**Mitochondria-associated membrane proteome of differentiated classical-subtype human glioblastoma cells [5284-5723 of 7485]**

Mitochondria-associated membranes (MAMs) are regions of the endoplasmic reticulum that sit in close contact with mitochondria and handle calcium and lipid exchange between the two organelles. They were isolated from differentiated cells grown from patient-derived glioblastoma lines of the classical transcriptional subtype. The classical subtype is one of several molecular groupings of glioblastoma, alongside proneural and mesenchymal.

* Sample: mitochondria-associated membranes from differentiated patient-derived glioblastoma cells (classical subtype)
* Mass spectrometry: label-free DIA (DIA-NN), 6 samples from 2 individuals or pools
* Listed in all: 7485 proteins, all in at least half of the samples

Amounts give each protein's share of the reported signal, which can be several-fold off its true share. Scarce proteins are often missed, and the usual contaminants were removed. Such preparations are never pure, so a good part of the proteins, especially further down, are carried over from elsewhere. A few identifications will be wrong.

| gene | abundance (ppm) | found in |
| --- | --- | --- |
| DCBLD1 | 7.8 | 6/6 |
| TAF7 | 7.8 | 6/6 |
| OCLN | 7.8 | 6/6 |
| COMMD9 | 7.8 | 5/6 |
| EML4 | 7.8 | 6/6 |
| RNFT1 | 7.8 | 5/6 |
| NEK9 | 7.8 | 4/6 |
| SYNM | 7.8 | 4/6 |
| SLC35B4 | 7.8 | 6/6 |
| ZDHHC12 | 7.8 | 6/6 |
| CACUL1 | 7.8 | 6/6 |
| COG4 | 7.8 | 6/6 |
| TRIP4 | 7.8 | 6/6 |
| RRAGC | 7.8 | 6/6 |
| IL13RA1 | 7.8 | 6/6 |
| PLEKHG4 | 7.8 | 3/6 |
| MCRS1 | 7.8 | 5/6 |
| APC | 7.8 | 6/6 |
| TPCN1 | 7.8 | 6/6 |
| LSM6 | 7.8 | 5/6 |
| TSSC4 | 7.8 | 6/6 |
| TXNDC17 | 7.8 | 6/6 |
| PSEN2 | 7.8 | 5/6 |
| ANO8 | 7.8 | 6/6 |
| PIGX | 7.8 | 6/6 |
| MALT1 | 7.8 | 6/6 |
| GJC1 | 7.8 | 6/6 |
| WDR13 | 7.8 | 6/6 |
| PHC2 | 7.8 | 6/6 |
| ECHDC2 | 7.8 | 4/6 |
| JMJD1C | 7.8 | 6/6 |
| GRAMD4 | 7.8 | 5/6 |
| LSM12 | 7.8 | 6/6 |
| FGD4 | 7.7 | 6/6 |
| NT5C2 | 7.7 | 5/6 |
| ENTPD6 | 7.7 | 6/6 |
| EML3 | 7.7 | 6/6 |
| KIF13A | 7.7 | 6/6 |
| ZNF592 | 7.7 | 6/6 |
| ENPP4 | 7.7 | 4/6 |
| FHIP2A | 7.7 | 6/6 |
| GGT1 | 7.7 | 6/6 |
| RIT1 | 7.7 | 6/6 |
| PIK3R4 | 7.7 | 6/6 |
| ABCA7 | 7.7 | 6/6 |
| ALDH16A1 | 7.7 | 6/6 |
| ARHGAP26 | 7.7 | 6/6 |
| TUT7 | 7.7 | 5/6 |
| MIGA2 | 7.7 | 6/6 |
| PRPSAP1 | 7.7 | 6/6 |
| ZC3H18 | 7.7 | 6/6 |
| ZBTB33 | 7.7 | 6/6 |
| CXXC1 | 7.6 | 6/6 |
| SNX30 | 7.6 | 5/6 |
| CDC42EP3 | 7.6 | 6/6 |
| MRM1 | 7.6 | 6/6 |
| STAM | 7.6 | 6/6 |
| FMN2 | 7.6 | 6/6 |
| VIRMA | 7.6 | 6/6 |
| MYL6B | 7.6 | 6/6 |
| RPUSD4 | 7.6 | 6/6 |
| TDG | 7.6 | 6/6 |
| OLFML2A | 7.6 | 4/6 |
| ASCC1 | 7.6 | 6/6 |
| UTP25 | 7.6 | 6/6 |
| VPS13B | 7.6 | 5/6 |
| GPX4 | 7.6 | 5/6 |
| PIK3C3 | 7.6 | 6/6 |
| GATM | 7.6 | 5/6 |
| SOX5 | 7.6 | 3/6 |
| C17orf75 | 7.6 | 6/6 |
| TRIM3 | 7.5 | 6/6 |
| ZNF598 | 7.5 | 6/6 |
| SPG21 | 7.5 | 6/6 |
| MAPKAP1 | 7.5 | 6/6 |
| TBC1D1 | 7.5 | 5/6 |
| PBX3 | 7.5 | 5/6 |
| ICAM1 | 7.5 | 5/6 |
| ZNF292 | 7.5 | 6/6 |
| NELFE | 7.5 | 6/6 |
| RASSF7 | 7.5 | 6/6 |
| CDK2AP1 | 7.5 | 4/6 |
| TUSC3 | 7.5 | 3/6 |
| SYNRG | 7.5 | 6/6 |
| ARMC9 | 7.5 | 5/6 |
| TPRA1 | 7.5 | 5/6 |
| JAG1 | 7.5 | 6/6 |
| PAFAH2 | 7.5 | 6/6 |
| STXBP6 | 7.5 | 6/6 |
| MTPN | 7.4 | 6/6 |
| ZC3HC1 | 7.4 | 6/6 |
| RO60 | 7.4 | 6/6 |
| LYPLAL1 | 7.4 | 4/6 |
| VPS37C | 7.4 | 6/6 |
| STEEP1 | 7.4 | 5/6 |
| ZFYVE16 | 7.4 | 6/6 |
| LRCH2 | 7.4 | 6/6 |
| HMG20B | 7.4 | 6/6 |
| ODF2 | 7.4 | 5/6 |
| FAF1 | 7.4 | 6/6 |
| SNIP1 | 7.4 | 6/6 |
| TAF9 | 7.4 | 5/6 |
| IRF5 | 7.4 | 4/6 |
| SLC6A11 | 7.4 | 4/6 |
| SLC27A2 | 7.4 | 4/6 |
| NFIA | 7.4 | 4/6 |
| EDRF1 | 7.4 | 5/6 |
| IPO8 | 7.4 | 6/6 |
| NEDD9 | 7.4 | 5/6 |
| PAG1 | 7.4 | 6/6 |
| HRH1 | 7.4 | 6/6 |
| ARHGAP22 | 7.4 | 4/6 |
| AFG2B | 7.4 | 6/6 |
| RGS20 | 7.4 | 5/6 |
| ANGEL2 | 7.4 | 6/6 |
| CDCA7L | 7.4 | 5/6 |
| MGA | 7.3 | 6/6 |
| ANAPC4 | 7.3 | 6/6 |
| PPP2R5D | 7.3 | 6/6 |
| WDFY2 | 7.3 | 5/6 |
| GDI1 | 7.3 | 6/6 |
| TAF6L | 7.3 | 6/6 |
| STX1B | 7.3 | 4/6 |
| HAS2 | 7.3 | 4/6 |
| ING4 | 7.3 | 6/6 |
| PRR12 | 7.3 | 6/6 |
| ADARB1 | 7.3 | 6/6 |
| BIN1 | 7.3 | 6/6 |
| WAC | 7.3 | 4/6 |
| ZNF280D | 7.3 | 5/6 |
| SMIM20 | 7.3 | 5/6 |
| KAT2A | 7.3 | 6/6 |
| MRTFA | 7.3 | 4/6 |
| XRN1 | 7.2 | 6/6 |
| DYNLRB1 | 7.2 | 5/6 |
| MEIS2 | 7.2 | 6/6 |
| TAGLN | 7.2 | 5/6 |
| LAMA1 | 7.2 | 4/6 |
| SNX11 | 7.2 | 6/6 |
| CLN5 | 7.2 | 5/6 |
| C1QTNF1 | 7.2 | 3/6 |
| CLMP | 7.2 | 5/6 |
| NAGA | 7.2 | 6/6 |
| CD2BP2 | 7.2 | 6/6 |
| F10 | 7.2 | 6/6 |
| ILDR2 | 7.2 | 4/6 |
| SRP19 | 7.2 | 5/6 |
| CCDC80 | 7.2 | 3/6 |
| TAB2 | 7.2 | 6/6 |
| OBSL1 | 7.2 | 6/6 |
| ERCC4 | 7.2 | 6/6 |
| ZSWIM8 | 7.1 | 6/6 |
| FANCD2 | 7.1 | 6/6 |
| NTMT1 | 7.1 | 6/6 |
| ADSS2 | 7.1 | 6/6 |
| TNIK | 7.1 | 6/6 |
| TRAPPC11 | 7.1 | 5/6 |
| BRPF1 | 7.1 | 6/6 |
| ITPR1 | 7.1 | 5/6 |
| ZDHHC14 | 7.1 | 6/6 |
| FAM241B | 7.1 | 6/6 |
| GRB10 | 7.1 | 6/6 |
| PEX5 | 7.1 | 6/6 |
| FLVCR1 | 7.1 | 6/6 |
| PRDM2 | 7.1 | 6/6 |
| STK39 | 7.1 | 6/6 |
| SLC35D3 | 7.1 | 4/6 |
| ULBP3 | 7.1 | 4/6 |
| RNASEH2B | 7.1 | 5/6 |
| BDH1 | 7.1 | 3/6 |
| ZNF445 | 7.1 | 6/6 |
| FAM111A | 7.1 | 5/6 |
| IGF2BP3 | 7.1 | 6/6 |
| RBL1 | 7.1 | 5/6 |
| YEATS2 | 7.1 | 6/6 |
| PRIM2 | 7.1 | 6/6 |
| FMO3 | 7 | 3/6 |
| HMGN1 | 7 | 5/6 |
| ALOX5AP | 7 | 3/6 |
| PPP5C | 7 | 5/6 |
| SUV39H2 | 7 | 6/6 |
| DENND11 | 7 | 5/6 |
| AREL1 | 7 | 5/6 |
| NOP53 | 7 | 6/6 |
| RBM42 | 7 | 6/6 |
| SLC46A1 | 7 | 6/6 |
| ELP1 | 7 | 5/6 |
| FAM185A | 7 | 5/6 |
| SPAG5 | 7 | 6/6 |
| MTSS2 | 7 | 6/6 |
| SMURF2 | 7 | 6/6 |
| DNPEP | 7 | 5/6 |
| TMEM168 | 7 | 6/6 |
| ZNF574 | 7 | 6/6 |
| LARP4 | 7 | 6/6 |
| SHPRH | 7 | 5/6 |
| DHDDS | 7 | 6/6 |
| EIF2B2 | 7 | 5/6 |
| ZC3H8 | 7 | 5/6 |
| ECT2 | 7 | 6/6 |
| CHMP5 | 7 | 6/6 |
| ACTR5 | 7 | 6/6 |
| LY96 | 7 | 5/6 |
| C1orf43 | 7 | 6/6 |
| AKR1B10 | 7 | 5/6 |
| ARHGAP39 | 7 | 6/6 |
| SLC25A52 | 7 | 6/6 |
| SDHAF2 | 7 | 4/6 |
| PMM2 | 6.9 | 5/6 |
| GNG10 | 6.9 | 5/6 |
| PCNP | 6.9 | 5/6 |
| EIF2B4 | 6.9 | 6/6 |
| HEXIM1 | 6.9 | 6/6 |
| MTHFS | 6.9 | 4/6 |
| ELF2 | 6.9 | 6/6 |
| PSMG2 | 6.9 | 5/6 |
| FBXO45 | 6.9 | 6/6 |
| CNOT6 | 6.9 | 5/6 |
| SEMA7A | 6.9 | 6/6 |
| ZBTB14 | 6.9 | 6/6 |
| HERPUD1 | 6.9 | 6/6 |
| PCDHGB7 | 6.9 | 3/6 |
| PFKL | 6.9 | 6/6 |
| TVP23B | 6.9 | 5/6 |
| SLC16A4 | 6.9 | 4/6 |
| PITPNM1 | 6.9 | 3/6 |
| PXDC1 | 6.9 | 6/6 |
| A6NLF2 | 6.9 | 6/6 |
| PLXNB1 | 6.9 | 6/6 |
| GLOD4 | 6.9 | 6/6 |
| FICD | 6.9 | 6/6 |
| LIMS3/LIMS4 | 6.9 | 6/6 |
| ZNF644 | 6.9 | 6/6 |
| SENP2 | 6.9 | 5/6 |
| CAMSAP2 | 6.8 | 6/6 |
| NPM3 | 6.8 | 5/6 |
| KLF16 | 6.8 | 6/6 |
| TRAPPC5 | 6.8 | 6/6 |
| TUBB2B | 6.8 | 5/6 |
| IFITM10 | 6.8 | 5/6 |
| METTL13 | 6.8 | 6/6 |
| KCNN4 | 6.8 | 5/6 |
| TSPYL1 | 6.8 | 5/6 |
| GPRC5C | 6.8 | 3/6 |
| CRKL | 6.8 | 6/6 |
| PPFIA2 | 6.8 | 3/6 |
| ARSA | 6.8 | 6/6 |
| MMTAG2 | 6.8 | 5/6 |
| UBA6 | 6.8 | 6/6 |
| LTN1 | 6.8 | 6/6 |
| TOMM40L | 6.8 | 4/6 |
| PLA2G15 | 6.8 | 6/6 |
| PIK3R2 | 6.7 | 6/6 |
| NUDT5 | 6.7 | 6/6 |
| POLR2D | 6.7 | 4/6 |
| SGCB | 6.7 | 6/6 |
| ANKRD27 | 6.7 | 6/6 |
| RALGAPA1 | 6.7 | 6/6 |
| ZNF668 | 6.7 | 6/6 |
| TADA2B | 6.7 | 6/6 |
| CHST2 | 6.7 | 6/6 |
| PCDHB14 | 6.7 | 4/6 |
| CELSR1 | 6.7 | 5/6 |
| ZDHHC7 | 6.7 | 5/6 |
| PEG10 | 6.7 | 4/6 |
| ZNF48 | 6.7 | 5/6 |
| CNEP1R1 | 6.7 | 5/6 |
| RBMX2 | 6.7 | 5/6 |
| CWC27 | 6.7 | 4/6 |
| NKAP | 6.7 | 5/6 |
| ARMC6 | 6.7 | 4/6 |
| DOCK4 | 6.7 | 6/6 |
| BIRC6 | 6.7 | 6/6 |
| ZFP36L2 | 6.7 | 5/6 |
| CEMIP | 6.7 | 6/6 |
| KMT5B | 6.7 | 5/6 |
| DHFR | 6.7 | 6/6 |
| KAT5 | 6.6 | 6/6 |
| PSMF1 | 6.6 | 6/6 |
| SLC17A5 | 6.6 | 6/6 |
| ARHGAP4 | 6.6 | 3/6 |
| BCOR | 6.6 | 5/6 |
| ASAP2 | 6.6 | 6/6 |
| TMEM47 | 6.6 | 6/6 |
| DIAPH2 | 6.6 | 6/6 |
| GGA1 | 6.6 | 5/6 |
| CIZ1 | 6.6 | 6/6 |
| FZD6 | 6.6 | 5/6 |
| OPHN1 | 6.6 | 6/6 |
| NUDT12 | 6.6 | 6/6 |
| AGFG2 | 6.6 | 6/6 |
| TBCB | 6.6 | 5/6 |
| TRAPPC1 | 6.6 | 6/6 |
| FBXL4 | 6.6 | 6/6 |
| PTPA | 6.6 | 6/6 |
| RBM33 | 6.5 | 6/6 |
| PDE8A | 6.5 | 5/6 |
| FZD1 | 6.5 | 6/6 |
| TRMT5 | 6.5 | 6/6 |
| ECD | 6.5 | 6/6 |
| CCDC85C | 6.5 | 6/6 |
| HSPBP1 | 6.5 | 6/6 |
| FBXL2 | 6.5 | 6/6 |
| ABCD4 | 6.5 | 6/6 |
| ESRRA | 6.5 | 6/6 |
| RFNG | 6.5 | 6/6 |
| SLC26A11 | 6.5 | 6/6 |
| APBB2 | 6.5 | 6/6 |
| PNKD | 6.5 | 6/6 |
| PPP1R8 | 6.5 | 4/6 |
| MARF1 | 6.5 | 3/6 |
| ROR1 | 6.5 | 6/6 |
| ZNF131 | 6.5 | 6/6 |
| VCPIP1 | 6.5 | 6/6 |
| WRNIP1 | 6.5 | 6/6 |
| XRCC4 | 6.5 | 6/6 |
| SLC25A30 | 6.5 | 6/6 |
| LRP12 | 6.5 | 5/6 |
| VPS8 | 6.5 | 6/6 |
| SOX3 | 6.5 | 3/6 |
| SAP30 | 6.5 | 6/6 |
| CNTRL | 6.5 | 4/6 |
| SYBU | 6.4 | 5/6 |
| MYD88 | 6.4 | 6/6 |
| DSP | 6.4 | 6/6 |
| HECTD4 | 6.4 | 6/6 |
| NABP2 | 6.4 | 6/6 |
| RAPGEF2 | 6.4 | 5/6 |
| MED8 | 6.4 | 6/6 |
| TRIR | 6.4 | 6/6 |
| HYAL2 | 6.4 | 6/6 |
| IQSEC1 | 6.4 | 6/6 |
| DNAJC18 | 6.4 | 6/6 |
| VPS28 | 6.4 | 6/6 |
| LRFN1 | 6.4 | 6/6 |
| CHTF18 | 6.4 | 6/6 |
| ST3GAL1 | 6.4 | 3/6 |
| NAB1 | 6.4 | 5/6 |
| FBXW11 | 6.4 | 5/6 |
| CDH6 | 6.4 | 3/6 |
| TFG | 6.4 | 6/6 |
| GPR68 | 6.4 | 3/6 |
| SERPINB2 | 6.4 | 3/6 |
| EIF4ENIF1 | 6.4 | 5/6 |
| LMBR1 | 6.4 | 6/6 |
| CASZ1 | 6.4 | 3/6 |
| SORD | 6.4 | 6/6 |
| ACAT2 | 6.4 | 6/6 |
| TCTN2 | 6.4 | 6/6 |
| ARFIP2 | 6.3 | 6/6 |
| PPWD1 | 6.3 | 5/6 |
| SLC2A5 | 6.3 | 3/6 |
| SELENOO | 6.3 | 6/6 |
| ABLIM3 | 6.3 | 3/6 |
| RANBP9 | 6.3 | 5/6 |
| VRK3 | 6.3 | 6/6 |
| SNAP47 | 6.3 | 6/6 |
| KCTD5 | 6.3 | 6/6 |
| SPRED1 | 6.3 | 3/6 |
| ATXN1 | 6.3 | 6/6 |
| TMC7 | 6.3 | 3/6 |
| TMEM39A | 6.3 | 5/6 |
| FOCAD | 6.3 | 6/6 |
| TBCE | 6.3 | 6/6 |
| GNPDA1 | 6.3 | 6/6 |
| POLR3C | 6.3 | 6/6 |
| PLEKHH3 | 6.3 | 5/6 |
| CD34 | 6.3 | 3/6 |
| PPP6C | 6.3 | 6/6 |
| ZDHHC21 | 6.3 | 6/6 |
| RFX3 | 6.3 | 6/6 |
| PREPL | 6.3 | 4/6 |
| PPP1R16A | 6.3 | 5/6 |
| BTBD2 | 6.3 | 4/6 |
| EXOSC3 | 6.3 | 5/6 |
| KXD1 | 6.3 | 4/6 |
| THAP11 | 6.3 | 6/6 |
| SCML2 | 6.3 | 6/6 |
| POLA1 | 6.2 | 6/6 |
| FBXL6 | 6.2 | 6/6 |
| LDLRAP1 | 6.2 | 5/6 |
| PPM1F | 6.2 | 5/6 |
| COPS5 | 6.2 | 6/6 |
| ELF1 | 6.2 | 6/6 |
| RXYLT1 | 6.2 | 6/6 |
| RNF149 | 6.2 | 3/6 |
| NSL1 | 6.2 | 6/6 |
| SIRT5 | 6.2 | 6/6 |
| SPDL1 | 6.2 | 6/6 |
| TYRO3 | 6.2 | 5/6 |
| MME | 6.2 | 3/6 |
| STOML1 | 6.2 | 5/6 |
| ST6GALNAC4 | 6.2 | 5/6 |
| DIP2A | 6.2 | 5/6 |
| LRRC17 | 6.2 | 3/6 |
| AFG2A | 6.2 | 6/6 |
| PGAP6 | 6.2 | 6/6 |
| PCDHGA9 | 6.2 | 6/6 |
| MAX | 6.2 | 6/6 |
| SHB | 6.2 | 6/6 |
| GBP5 | 6.2 | 3/6 |
| NME1 | 6.2 | 6/6 |
| SPC24 | 6.2 | 6/6 |
| CCNT1 | 6.2 | 5/6 |
| TRAPPC12 | 6.2 | 6/6 |
| KLHL7 | 6.2 | 6/6 |
| ABCB4 | 6.2 | 4/6 |
| METTL3 | 6.1 | 5/6 |
| LARGE1 | 6.1 | 6/6 |
| BMAL1 | 6.1 | 6/6 |
| WDR70 | 6.1 | 6/6 |
| PHACTR4 | 6.1 | 6/6 |
| PSPH | 6.1 | 6/6 |
| NAGK | 6.1 | 6/6 |
| MED30 | 6.1 | 6/6 |
| PBK | 6.1 | 4/6 |
| OXNAD1 | 6.1 | 6/6 |
| WASF1 | 6.1 | 5/6 |
| JKAMP | 6.1 | 6/6 |
| STK26 | 6.1 | 6/6 |
| SLC66A2 | 6.1 | 4/6 |
| PBDC1 | 6.1 | 5/6 |
| C2orf72 | 6.1 | 6/6 |
| ACP1 | 6.1 | 6/6 |
| GAS2L3 | 6.1 | 6/6 |
| BACC1 | 6.1 | 6/6 |
| UBE2L3 | 6.1 | 4/6 |
| BRCC3 | 6.1 | 5/6 |
| IRF2BP2 | 6.1 | 4/6 |
| NRXN3 | 6.1 | 5/6 |
| LYRM2 | 6.1 | 4/6 |
| CDV3 | 6 | 6/6 |
| HDAC7 | 6 | 5/6 |
| DHX34 | 6 | 5/6 |
| ARL10 | 6 | 6/6 |
| MAP2K3 | 6 | 5/6 |
| ZFHX3 | 6 | 6/6 |
| CLEC16A | 6 | 5/6 |
| SOX21 | 6 | 4/6 |
| GINM1 | 6 | 6/6 |